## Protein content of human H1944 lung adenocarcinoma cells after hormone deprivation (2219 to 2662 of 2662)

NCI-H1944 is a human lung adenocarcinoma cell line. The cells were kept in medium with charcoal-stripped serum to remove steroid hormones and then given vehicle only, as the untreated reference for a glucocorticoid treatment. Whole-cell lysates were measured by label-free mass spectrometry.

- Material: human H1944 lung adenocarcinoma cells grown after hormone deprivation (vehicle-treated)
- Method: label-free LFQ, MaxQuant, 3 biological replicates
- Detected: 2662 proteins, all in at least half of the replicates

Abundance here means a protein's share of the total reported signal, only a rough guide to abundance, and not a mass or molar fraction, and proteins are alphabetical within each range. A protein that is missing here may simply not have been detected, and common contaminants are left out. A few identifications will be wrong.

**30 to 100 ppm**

| Gene | Description |
| --- | --- |
| AASDHPPT | L-aminoadipate-semialdehyde dehydrogenase-phosphopantetheinyl transferase |
| ABHD12 | Lysophosphatidylserine lipase ABHD12 |
| ACOT9 | Acyl-coenzyme A thioesterase 9, mitochondrial |
| ADPRS | ADP-ribosylhydrolase ARH3 |
| AHCTF1 | Protein ELYS |
| ARHGEF16 | Rho guanine nucleotide exchange factor 16 |
| ARPC5L | Actin-related protein 2/3 complex subunit 5-like protein |
| ASCC3 | Activating signal cointegrator 1 complex subunit 3 |
| ATAD1 | Outer mitochondrial transmembrane helix translocase |
| ATL2 | Atlastin-2 |
| BCS1L | Mitochondrial chaperone BCS1 |
| BUD31 | Protein BUD31 homolog |
| CD276 | CD276 antigen |
| CIRBP | Cold-inducible RNA-binding protein |
| CLMN | Calmin |
| CLU | Clusterin |
| CP | Ceruloplasmin |
| CPSF3 | Cleavage and polyadenylation specificity factor subunit 3 |
| CSNK1A1 | Casein kinase I isoform alpha |
| CUL4B | Cullin-4B |
| CYP24A1 | 1,25-dihydroxyvitamin D(3) 24-hydroxylase, mitochondrial |
| DNAJB1 | DnaJ homolog subfamily B member 1 |
| ECPAS | Proteasome adapter and scaffold protein ECM29 |
| EFHD2 | EF-hand domain-containing protein D2 |
| EMC7 | Endoplasmic reticulum membrane protein complex subunit 7 |
| ESYT2 | Extended synaptotagmin-2 |
| EXOC3 | Exocyst complex component 3 |
| FAM114A1 | Protein NOXP20 |
| FAM91A1 | Protein FAM91A1 |
| FAR1 | Fatty acyl-CoA reductase 1 |
| FMR1 | Fragile X messenger ribonucleoprotein 1 |
| GABPA | GA-binding protein alpha chain |
| GOLT1B | Vesicle transport protein GOT1B |
| GON7 | EKC/KEOPS complex subunit GON7 |
| GTF2F1 | General transcription factor IIF subunit 1 |
| GTF3C3 | General transcription factor 3C polypeptide 3 |
| INTS3 | Integrator complex subunit 3 |
| IRF2BP2 | Interferon regulatory factor 2-binding protein 2 |
| KDM1A | Lysine-specific histone demethylase 1A |
| LAMC1 | Laminin subunit gamma-1 |
| LMO7 | LIM domain only protein 7 |
| LRWD1 | Leucine-rich repeat and WD repeat-containing protein 1 |
| LSM1 | U6 snRNA-associated Sm-like protein LSm1 |
| MAP2K4 | Dual specificity mitogen-activated protein kinase kinase 4 |
| MCMBP | Mini-chromosome maintenance complex-binding protein |
| MEAK7 | MTOR-associated protein MEAK7 |
| METTL1 | tRNA (guanine-N(7)-)-methyltransferase |
| METTL3 | N(6)-adenosine-methyltransferase catalytic subunit METTL3 |
| MINPP1 | Multiple inositol polyphosphate phosphatase 1 |
| MMS19 | MMS19 nucleotide excision repair protein homolog |
| MMUT | Methylmalonyl-CoA mutase, mitochondrial |
| MOB1A/MOB1B | MOB kinase activator 1A |
| MOGS | Mannosyl-oligosaccharide glucosidase |
| MRPL11 | Large ribosomal subunit protein uL11m |
| MRPL23 | Large ribosomal subunit protein uL23m |
| MRPL37 | Large ribosomal subunit protein mL37 |
| MRPL41 | Large ribosomal subunit protein mL41 |
| MRPL44 | Large ribosomal subunit protein mL44 |
| MRPL46 | Large ribosomal subunit protein mL46 |
| MRPL48 | Large ribosomal subunit protein mL48 |
| MRPS15 | Small ribosomal subunit protein uS15m |
| MRPS2 | Small ribosomal subunit protein uS2m |
| MTRR | Methionine synthase reductase |
| MUC5AC | Mucin-5AC |
| MYO6 | Unconventional myosin-VI |
| NADK2 | NAD kinase 2, mitochondrial |
| NCAPG | Condensin complex subunit 3 |
| NCKAP1 | Nck-associated protein 1 |
| NDUFS8 | NADH dehydrogenase [ubiquinone] iron-sulfur protein 8, mitochondrial |
| NGDN | Neuroguidin |
| NHLRC2 | NHL repeat-containing protein 2 |
| NOC4L | Nucleolar complex protein 4 homolog |
| NOL6 | Nucleolar protein 6 |
| NOL7 | U3 small nucleolar RNA-associated protein NOL7 |
| NOP14 | Nucleolar protein 14 |
| NOP9 | Nucleolar protein 9 |
| NRP1 | Neuropilin-1 |
| NT5DC3 | 5'-nucleotidase domain-containing protein 3 |
| NTMT1 | N-terminal Xaa-Pro-Lys N-methyltransferase 1 |
| NUP43 | Nucleoporin Nup43 |
| ORMDL2/ORMDL1/ORMDL3 | ORM1-like protein 2 |
| OSGEP | tRNA N6-adenosine threonylcarbamoyltransferase |
| PAF1 | RNA polymerase II-associated factor 1 homolog |
| PCCA | Propionyl-CoA carboxylase alpha chain, mitochondrial |
| PISD | Phosphatidylserine decarboxylase proenzyme, mitochondrial |
| PITPNA | Phosphatidylinositol transfer protein alpha isoform |
| PLA2G4A | Cytosolic phospholipase A2 |
| POLE3 | DNA polymerase epsilon subunit 3 |
| POLR1D | DNA-directed RNA polymerases I and III subunit RPAC2 |
| POLR2A | DNA-directed RNA polymerase II subunit RPB1 |
| PPIG | Peptidyl-prolyl cis-trans isomerase G |
| PSMG1 | Proteasome assembly chaperone 1 |
| PYCR3 | Pyrroline-5-carboxylate reductase 3 |
| RAB32 | Ras-related protein Rab-32 |
| RAB5A | Ras-related protein Rab-5A |
| RBBP6 | E3 ubiquitin-protein ligase RBBP6 |
| RBM28 | RNA-binding protein 28 |
| RDH10 | Retinol dehydrogenase 10 |
| RPRD2 | Regulation of nuclear pre-mRNA domain-containing protein 2 |
| RPS6KA1 | Ribosomal protein S6 kinase alpha-1 |
| RRM1 | Ribonucleoside-diphosphate reductase large subunit |
| RUFY1 | RUN and FYVE domain-containing protein 1 |
| SAMD9 | Sterile alpha motif domain-containing protein 9 |
| SCLY | Selenocysteine lyase |
| SDAD1 | Protein SDA1 homolog |
| SEL1L | Protein sel-1 homolog 1 |
| SEPTIN8 | Septin-8 |
| SLC39A14 | Metal cation symporter ZIP14 |
| SMARCB1 | SWI/SNF-related matrix-associated actin-dependent regulator of chromatin subfamily B member 1 |
| SNX9 | Sorting nexin-9 |
| STX5 | Syntaxin-5 |
| STXBP3 | Syntaxin-binding protein 3 |
| THOC2 | THO complex subunit 2 |
| TMEM214 | Transmembrane protein 214 |
| TMT1A | Thiol S-methyltransferase TMT1A |
| TRMT6 | tRNA (adenine(58)-N(1))-methyltransferase non-catalytic subunit TRM6 |
| TRMT61A | tRNA (adenine(58)-N(1))-methyltransferase catalytic subunit TRMT61A |
| UFD1 | Ubiquitin recognition factor in ER-associated degradation protein 1 |
| UTP4 | U3 small nucleolar RNA-associated protein 4 homolog |
| WASHC4 | WASH complex subunit 4 |
| WASL | Actin nucleation-promoting factor WASL |
| WDR11 | WD repeat-containing protein 11 |
| WDR75 | WD repeat-containing protein 75 |
| XPNPEP1 | Xaa-Pro aminopeptidase 1 |
| XPO7 | Exportin-7 |
| ZNF326 | DBIRD complex subunit ZNF326 |
| ZNF595/ZNF732/ZNF519/… | Zinc finger protein 595 |

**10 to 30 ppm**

| Gene name | Description |
| --- | --- |
| AAAS | Aladin |
| AARS2 | Alanine--tRNA ligase, mitochondrial |
| ABCC4 | ATP-binding cassette sub-family C member 4 |
| ABCF3 | ATP-binding cassette sub-family F member 3 |
| ACOX3 | Peroxisomal acyl-coenzyme A oxidase 3 |
| ACSF3 | Malonate--CoA ligase ACSF3, mitochondrial |
| ACSS2 | Acetyl-coenzyme A synthetase, cytoplasmic |
| ADAM9 | Disintegrin and metalloproteinase domain-containing protein 9 |
| ADGRL2 | Adhesion G protein-coupled receptor L2 |
| AK6 | Adenylate kinase isoenzyme 6 |
| ALDH3B1 | Aldehyde dehydrogenase family 3 member B1 |
| ALDH4A1 | Delta-1-pyrroline-5-carboxylate dehydrogenase, mitochondrial |
| ANKRD17 | Ankyrin repeat domain-containing protein 17 |
| APOO | MICOS complex subunit MIC26 |
| APP | Amyloid-beta precursor protein |
| AQR | RNA helicase aquarius |
| ARFGEF2 | Brefeldin A-inhibited guanine nucleotide-exchange protein 2 |
| ARL3 | ADP-ribosylation factor-like protein 3 |
| ARMT1 | Damage-control phosphatase ARMT1 |
| ARSA | Arylsulfatase A |
| ARSL | Arylsulfatase L |
| ASH2L | Set1/Ash2 histone methyltransferase complex subunit ASH2 |
| ASL | Argininosuccinate lyase |
| ATP6AP1 | V-type proton ATPase subunit S1 |
| BCL2L1 | Bcl-2-like protein 1 |
| BLMH | Bleomycin hydrolase |
| BMS1 | Ribosome biogenesis protein BMS1 homolog |
| BRAT1 | Integrator complex assembly factor BRAT1 |
| C8orf82 | UPF0598 protein C8orf82 |
| CARD14 | Caspase recruitment domain-containing protein 14 |
| CASK | Peripheral plasma membrane protein CASK |
| CDC42BPB | Serine/threonine-protein kinase MRCK beta |
| CDK11B | Cyclin-dependent kinase 11B |
| CETN2 | Centrin-2 |
| CFAP20 | Cilia- and flagella-associated protein 20 |
| CLCC1 | Chloride channel CLIC-like protein 1 |
| CLGN | Calmegin |
| CLYBL | Citramalyl-CoA lyase, mitochondrial |
| CNNM4 | Metal transporter CNNM4 |
| CNOT10 | CCR4-NOT transcription complex subunit 10 |
| CNOT11 | CCR4-NOT transcription complex subunit 11 |
| CNOT7 | CCR4-NOT transcription complex subunit 7 |
| COG2 | Conserved oligomeric Golgi complex subunit 2 |
| COMMD2 | COMM domain-containing protein 2 |
| COMMD4 | COMM domain-containing protein 4 |
| COMMD9 | COMM domain-containing protein 9 |
| COPS7B | COP9 signalosome complex subunit 7b |
| COQ8B | Atypical kinase COQ8B, mitochondrial |
| COX15 | Heme A synthase COX15 |
| CPT2 | Carnitine O-palmitoyltransferase 2, mitochondrial |
| CRK | Adapter molecule crk |
| CSNK2A2 | Casein kinase II subunit alpha' |
| CTCF | Transcriptional repressor CTCF |
| CTNNBL1 | Beta-catenin-like protein 1 |
| CUL5 | Cullin-5 |
| CUSTOS | Protein CUSTOS |
| CXADR | Coxsackievirus and adenovirus receptor |
| DCAF13 | DDB1- and CUL4-associated factor 13 |
| DCK | Deoxycytidine kinase |
| DCUN1D5 | DCN1-like protein 5 |
| DDC | Aromatic-L-amino-acid decarboxylase |
| DDX10 | Probable ATP-dependent RNA helicase DDX10 |
| DDX50 | ATP-dependent RNA helicase DDX50 |
| DDX51 | ATP-dependent RNA helicase DDX51 |
| DHRS4 | Dehydrogenase/reductase SDR family member 4 |
| DHX16 | Pre-mRNA-splicing factor ATP-dependent RNA helicase DHX16 |
| DHX29 | ATP-dependent RNA helicase DHX29 |
| DIAPH1 | Protein diaphanous homolog 1 |
| DNAAF5 | Dynein axonemal assembly factor 5 |
| DNAJC11 | DnaJ homolog subfamily C member 11 |
| DNASE2 | Deoxyribonuclease-2-alpha |
| DNMT1 | DNA (cytosine-5)-methyltransferase 1 |
| DPF2 | Zinc finger protein ubi-d4 |
| DPH5 | Diphthine methyl ester synthase |
| DTD1 | D-aminoacyl-tRNA deacylase 1 |
| DUSP12 | Dual specificity protein phosphatase 12 |
| DYNLL2 | Dynein light chain 2, cytoplasmic |
| EIF2B3 | Translation initiation factor eIF2B subunit gamma |
| EIF2B4 | Translation initiation factor eIF2B subunit delta |
| EIF2B5 | Translation initiation factor eIF2B subunit epsilon |
| ERC1 | ELKS/Rab6-interacting/CAST family member 1 |
| EXOC2 | Exocyst complex component 2 |
| EXOC4 | Exocyst complex component 4 |
| EXOSC5 | Exosome complex component RRP46 |
| EXOSC9 | Exosome complex component RRP45 |
| FADD | FAS-associated death domain protein |
| FAM107B | Protein FAM107B |
| FAM83A | Protein FAM83A |
| FASTKD2 | FAST kinase domain-containing protein 2, mitochondrial |
| FERMT2 | Fermitin family homolog 2 |
| FKBP8 | Peptidyl-prolyl cis-trans isomerase FKBP8 |
| FKBP9 | Peptidyl-prolyl cis-trans isomerase FKBP9 |
| FLAD1 | FAD synthase |
| FMNL1 | Formin-like protein 1 |
| GALNT4 | Polypeptide N-acetylgalactosaminyltransferase 4 |
| GATC | Glutamyl-tRNA(Gln) amidotransferase subunit C, mitochondrial |
| GBF1 | Golgi-specific brefeldin A-resistance guanine nucleotide exchange factor 1 |
| GDAP1 | Ganglioside-induced differentiation-associated protein 1 |
| GGCT | Gamma-glutamylcyclotransferase |
| GNA11 | Guanine nucleotide-binding protein subunit alpha-11 |
| GNE | Bifunctional UDP-N-acetylglucosamine 2-epimerase/N-acetylmannosamine kinase |
| GOSR1 | Golgi SNAP receptor complex member 1 |
| GOSR2 | Golgi SNAP receptor complex member 2 |
| GPATCH4 | G patch domain-containing protein 4 |
| GPX8 | Probable glutathione peroxidase 8 |
| GSK3A | Glycogen synthase kinase-3 alpha |
| GTF2E1 | General transcription factor IIE subunit 1 |
| HARS2 | Histidine--tRNA ligase, mitochondrial |
| HEATR3 | HEAT repeat-containing protein 3 |
| HIP1R | Huntingtin-interacting protein 1-related protein |
| HKDC1 | Hexokinase HKDC1 |
| HMG20A | High mobility group protein 20A |
| HMGCL | Hydroxymethylglutaryl-CoA lyase, mitochondrial |
| HSBP1 | Heat shock factor-binding protein 1 |
| HSPA13 | Heat shock 70 kDa protein 13 |
| HSPA14 | Heat shock 70 kDa protein 14 |
| HTATSF1 | 17S U2 SnRNP complex component HTATSF1 |
| HTRA2 | Serine protease HTRA2, mitochondrial |
| IFT25 | Intraflagellar transport protein 25 homolog |
| IMP3 | U3 small nucleolar ribonucleoprotein protein IMP3 |
| INTS14 | Integrator complex subunit 14 |
| INTS5 | Integrator complex subunit 5 |
| ITGA1 | Integrin alpha-1 |
| ITGAV | Integrin alpha-V |
| IWS1 | Protein IWS1 homolog |
| KDM3B | Lysine-specific demethylase 3B |
| KIF23 | Kinesin-like protein KIF23 |
| KIF2A | Kinesin-like protein KIF2A |
| L2HGDH | L-2-hydroxyglutarate dehydrogenase, mitochondrial |
| LARP4B | La-related protein 4B |
| LARS2 | Leucine--tRNA ligase, mitochondrial |
| LDAH | Lipid droplet-associated hydrolase |
| LIG1 | DNA ligase 1 |
| LLGL2 | LLGL scribble cell polarity complex component 2 |
| LNPEP | Leucyl-cystinyl aminopeptidase |
| LPGAT1 | Acyl-CoA:lysophosphatidylglycerol acyltransferase 1 |
| LRP10 | Low-density lipoprotein receptor-related protein 10 |
| MAGEA10/MAGEA4 | Melanoma-associated antigen 10 |
| MAP2K2 | Dual specificity mitogen-activated protein kinase kinase 2 |
| MAP7D1 | MAP7 domain-containing protein 1 |
| MAPK14 | Mitogen-activated protein kinase 14 |
| MBD2 | Methyl-CpG-binding domain protein 2 |
| MCAT | Malonyl-CoA-acyl carrier protein transacylase, mitochondrial |
| MDC1 | Mediator of DNA damage checkpoint protein 1 |
| MDN1 | Midasin |
| MEMO1 | Protein MEMO1 |
| MIA3 | Transport and Golgi organization protein 1 homolog |
| MON2 | Protein MON2 homolog |
| MORF4L1 | Mortality factor 4-like protein 1 |
| MPI | Mannose-6-phosphate isomerase |
| MRE11 | Double-strand break repair protein MRE11 |
| MRPL10 | Large ribosomal subunit protein uL10m |
| MRPL21 | Large ribosomal subunit protein bL21m |
| MRPL50 | Large ribosomal subunit protein mL50 |
| MRPL9 | Large ribosomal subunit protein bL9m |
| MRPS10 | Small ribosomal subunit protein uS10m |
| MRPS30 | Large ribosomal subunit protein mL65 |
| MRPS5 | Small ribosomal subunit protein uS5m |
| MT-ND1 | NADH-ubiquinone oxidoreductase chain 1 |
| MTFP1 | Mitochondrial fission process protein 1 |
| MTPAP | Poly(A) RNA polymerase, mitochondrial |
| MYO1D | Unconventional myosin-Id |
| NARS2 | Asparaginyl-tRNA synthetase |
| NCAPG2 | Condensin-2 complex subunit G2 |
| NDRG1 | Protein NDRG1 |
| NDUFA11 | NADH dehydrogenase [ubiquinone] 1 alpha subcomplex subunit 11 |
| NDUFAF3 | NADH dehydrogenase [ubiquinone] 1 alpha subcomplex assembly factor 3 |
| NIPBL | Nipped-B-like protein |
| NMD3 | 60S ribosomal export protein NMD3 |
| NOL3 | Nucleolar protein 3 |
| NOL9 | Polynucleotide 5'-hydroxyl-kinase NOL9 |
| NT5C2 | Cytosolic purine 5'-nucleotidase |
| NUBP2 | Cytosolic Fe-S cluster assembly factor NUBP2 |
| NUP188 | Nucleoporin NUP188 |
| NUP88 | Nuclear pore complex protein Nup88 |
| OASL | 2'-5'-oligoadenylate synthase-like protein |
| OCLN | Occludin |
| ORC2 | Origin recognition complex subunit 2 |
| OS9 | Protein OS-9 |
| OSBPL8 | Oxysterol-binding protein-related protein 8 |
| PAK4 | Serine/threonine-protein kinase PAK 4 |
| PARP14 | Protein mono-ADP-ribosyltransferase PARP14 |
| PAXBP1 | PAX3- and PAX7-binding protein 1 |
| PCCB | Propionyl-CoA carboxylase beta chain, mitochondrial |
| PDE4D | 3',5'-cyclic-AMP phosphodiesterase 4D |
| PDXDC1 | Pyridoxal-dependent decarboxylase domain-containing protein 1 |
| PLOD1 | Procollagen-lysine,2-oxoglutarate 5-dioxygenase 1 |
| PLRG1 | Pleiotropic regulator 1 |
| POLD2 | DNA polymerase delta subunit 2 |
| POLD3 | DNA polymerase delta subunit 3 |
| POLR2L | DNA-directed RNA polymerases I, II, and III subunit RPABC5 |
| POLR3A | DNA-directed RNA polymerase III subunit RPC1 |
| PPIC | Peptidyl-prolyl cis-trans isomerase C |
| PPIL3 | Peptidyl-prolyl cis-trans isomerase-like 3 |
| PPOX | Protoporphyrinogen oxidase |
| PPP1R10 | Serine/threonine-protein phosphatase 1 regulatory subunit 10 |
| PPP1R12A | Protein phosphatase 1 regulatory subunit 12A |
| PPP4R1 | Serine/threonine-protein phosphatase 4 regulatory subunit 1 |
| PPP4R2 | Serine/threonine-protein phosphatase 4 regulatory subunit 2 |
| PRCC | Proline-rich protein PRCC |
| PRKAR1A | cAMP-dependent protein kinase type I-alpha regulatory subunit |
| PRPS2 | Ribose-phosphate pyrophosphokinase 2 |
| PSPH | Phosphoserine phosphatase |
| PTGS2 | Prostaglandin G/H synthase 2 |
| PTK2 | Focal adhesion kinase 1 |
| PYURF | Protein preY, mitochondrial |
| QNG1 | Queuosine 5'-phosphate N-glycosylase/hydrolase |
| QSOX2 | Sulfhydryl oxidase 2 |
| RAI14 | Ankycorbin |
| RANBP3 | Ran-binding protein 3 |
| RANBP9 | Ran-binding protein 9 |
| RAVER1 | Ribonucleoprotein PTB-binding 1 |
| RBBP5 | Retinoblastoma-binding protein 5 |
| RBM27 | RNA-binding protein 27 |
| RBM5 | RNA-binding protein 5 |
| RCOR1 | REST corepressor 1 |
| RDH13 | Retinol dehydrogenase 13 |
| RETREG3 | Reticulophagy regulator 3 |
| RFC1 | Replication factor C subunit 1 |
| RIC8A | Chaperone Ric-8A |
| RIF1 | Telomere-associated protein RIF1 |
| RIOX2 | Ribosomal oxygenase 2 |
| RNASEH2B | Ribonuclease H2 subunit B |
| RP2 | Protein XRP2 |
| RTCA | RNA 3'-terminal phosphate cyclase |
| RTF1 | RNA polymerase-associated protein RTF1 homolog |
| RXRA/RXRB | Retinoic acid receptor RXR-alpha |
| SBNO1 | Protein strawberry notch homolog 1 |
| SDR16C5 | Epidermal retinol dehydrogenase 2 |
| SDS | L-serine dehydratase/L-threonine deaminase |
| SETD3 | Actin-histidine N-methyltransferase |
| SGPL1 | Sphingosine-1-phosphate lyase 1 |
| SHMT1 | Serine hydroxymethyltransferase, cytosolic |
| SKIC2 | Superkiller complex protein 2 |
| SKIC3 | Superkiller complex protein 3 |
| SLC1A4 | Neutral amino acid transporter A |
| SLC25A12 | Electrogenic aspartate/glutamate antiporter SLC25A12, mitochondrial |
| SLC25A22 | Mitochondrial glutamate carrier 1 |
| SLC39A10 | Zinc transporter ZIP10 |
| SMARCAD1 | SWI/SNF-related matrix-associated actin-dependent regulator of chromatin subfamily A containing DEAD/H box 1 |
| SMS | Spermine synthase |
| SNAPIN | SNARE-associated protein Snapin |
| SNTB2 | Beta-2-syntrophin |
| SPAG7 | Sperm-associated antigen 7 |
| SPNS1 | Protein spinster homolog 1 |
| STAT6 | Signal transducer and activator of transcription 6 |
| STAU2 | Double-stranded RNA-binding protein Staufen homolog 2 |
| STX4 | Syntaxin-4 |
| STXBP1 | Syntaxin-binding protein 1 |
| SULT2B1 | Sulfotransferase 2B1 |
| TACC3 | Transforming acidic coiled-coil-containing protein 3 |
| TAX1BP3 | Tax1-binding protein 3 |
| TBK1 | Serine/threonine-protein kinase TBK1 |
| TCF25 | Ribosome quality control complex subunit TCF25 |
| TCIRG1 | V-type proton ATPase 116 kDa subunit a 3 |
| TDRKH | Tudor and KH domain-containing protein |
| TESC | Calcineurin B homologous protein 3 |
| TEX10 | Testis-expressed protein 10 |
| TFB2M | Dimethyladenosine transferase 2, mitochondrial |
| THOC1 | THO complex subunit 1 |
| THOC6 | THO complex subunit 6 |
| TIMM23/TIMM23B | Mitochondrial import inner membrane translocase subunit Tim23 |
| TIMMDC1 | Complex I assembly factor TIMMDC1, mitochondrial |
| TMEM126A | Transmembrane protein 126A |
| TMUB1 | Transmembrane and ubiquitin-like domain-containing protein 1 |
| TNFRSF10A | Tumor necrosis factor receptor superfamily member 10A |
| TNKS1BP1 | 182 kDa tankyrase-1-binding protein |
| TOLLIP | Toll-interacting protein |
| TP53RK | EKC/KEOPS complex subunit TP53RK |
| TPRKB | EKC/KEOPS complex subunit TPRKB |
| TRIM16 | Tripartite motif-containing protein 16 |
| TRIP13 | Pachytene checkpoint protein 2 homolog |
| TRMT1L | tRNA (guanine(27)-N(2))-dimethyltransferase |
| TRNT1 | CCA tRNA nucleotidyltransferase 1, mitochondrial |
| TSG101 | Tumor susceptibility gene 101 protein |
| UBA5 | Ubiquitin-like modifier-activating enzyme 5 |
| UBAP2 | Ubiquitin-associated protein 2 |
| UBE2H | Ubiquitin-conjugating enzyme E2 H |
| UBE2L6 | Ubiquitin/ISG15-conjugating enzyme E2 L6 |
| UBE2Q1 | Ubiquitin-conjugating enzyme E2 Q1 |
| UBE2T | Ubiquitin-conjugating enzyme E2 T |
| UBL4A | Ubiquitin-like protein 4A |
| UQCC1 | Ubiquinol-cytochrome c reductase complex assembly factor 1 |
| URB1 | Nucleolar pre-ribosomal-associated protein 1 |
| UTP14A | U3 small nucleolar RNA-associated protein 14 homolog A |
| UTP3 | Something about silencing protein 10 |
| UTRN | Utrophin |
| VAMP3 | Vesicle-associated membrane protein 3 |
| VAV2 | Guanine nucleotide exchange factor VAV2 |
| VPS18 | Vacuolar protein sorting-associated protein 18 homolog |
| VPS25 | Vacuolar protein-sorting-associated protein 25 |
| VRK1 | Serine/threonine-protein kinase VRK1 |
| VWA8 | von Willebrand factor A domain-containing protein 8 |
| WDR26 | WD repeat-containing protein 26 |
| WDR3 | WD repeat-containing protein 3 |
| WNK1 | Serine/threonine-protein kinase WNK1 |
| WTAP | Pre-mRNA-splicing regulator WTAP |
| XPNPEP3 | Xaa-Pro aminopeptidase 3 |
| YIPF3 | Protein YIPF3 |
| ZC3HC1 | Zinc finger C3HC-type protein 1 |
| ZNF598 | E3 ubiquitin-protein ligase ZNF598 |
| ZNF787 | Zinc finger protein 787 |
| ZPR1 | Zinc finger protein ZPR1 |
| ZW10 | Centromere/kinetochore protein zw10 homolog |

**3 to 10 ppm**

| Gene | Protein name |
| --- | --- |
| ARAP1 | Arf-GAP with Rho-GAP domain, ANK repeat and PH domain-containing protein 1 |
| CD109 | CD109 antigen |
| CDKN2AIP | CDKN2A-interacting protein |
| DRG2 | Developmentally-regulated GTP-binding protein 2 |
| ELP3 | Elongator complex protein 3 |
| GEMIN4 | Gem-associated protein 4 |
| MAN1B1 | Endoplasmic reticulum mannosyl-oligosaccharide 1,2-alpha-mannosidase |
| MBD3 | Methyl-CpG-binding domain protein 3 |
| RELCH | RAB11-binding protein RELCH |
| RPP40 | Ribonuclease P protein subunit p40 |
| SEC24A | Protein transport protein Sec24A |
| WAPL | Wings apart-like protein homolog |
| XPO4 | Exportin-4 |